# Arabidopsis thaliana At5g48335, At5g48335

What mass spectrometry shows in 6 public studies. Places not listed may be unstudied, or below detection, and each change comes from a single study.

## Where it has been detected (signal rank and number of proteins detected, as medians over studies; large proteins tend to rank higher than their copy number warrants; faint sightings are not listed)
- whole plant [no. 3900 of 8500 (2 studies, 3900 to 4000)]
- seedling [no. 3600 of 6500 (2 studies, 3000 to 4100)]
- leaf [no. 2900 of 4300 (1 study)]
- seed [no. 5300 of 7800 (1 study)]